TG 18:1_20:3_18:2

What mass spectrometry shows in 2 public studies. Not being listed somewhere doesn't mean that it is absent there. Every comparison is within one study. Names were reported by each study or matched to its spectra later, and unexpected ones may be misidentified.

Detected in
  blood plasma (Homo sapiens) — 1 study
  lung (Mus musculus) — 1 study
  lung (Mus musculus with Mycobacterium tuberculosis) — 1 study

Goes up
  diabetic kidney disease vs healthy control — blood plasma of adult human donors — 1.7x (n=15)